Danio rerio uacab (Uveal autoantigen with coiled-coil domains and ankyrin repeats b)

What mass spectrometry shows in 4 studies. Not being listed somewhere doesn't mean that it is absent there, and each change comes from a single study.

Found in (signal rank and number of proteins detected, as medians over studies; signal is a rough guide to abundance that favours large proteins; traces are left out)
* larval trunk; no. 140 of 5700 (1 study)
* embryo; no. 2200 of 5700 (2 studies, 1100 to 3300)
* sperm; no. 2300 of 4700 (1 study)